**NCU05343 R3H domain-containing protein, Neurospora crassa**

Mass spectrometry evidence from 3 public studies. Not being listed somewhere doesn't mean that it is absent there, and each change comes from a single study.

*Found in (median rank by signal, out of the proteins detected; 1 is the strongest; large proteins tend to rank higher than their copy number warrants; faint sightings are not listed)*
- cultured cells: #1300 of 3200 (2 studies, 1200 to 1500)
- mycelium: #1800 of 3600 (1 study)
- conidia: #2300 of 3600 (1 study)